## CL 18:2_18:2_18:2_16:1

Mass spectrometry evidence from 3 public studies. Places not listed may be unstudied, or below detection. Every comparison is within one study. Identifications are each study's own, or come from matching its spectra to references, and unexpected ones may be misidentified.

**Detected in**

* blood plasma (Homo sapiens); 1 study
* cerebrospinal fluid (Homo sapiens); 1 study
* bone marrow-derived macrophages (Mus musculus); 1 study

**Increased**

* bone marrow-derived macrophages from mice; LPS plus IFNγ vs untreated: 11× (n=4)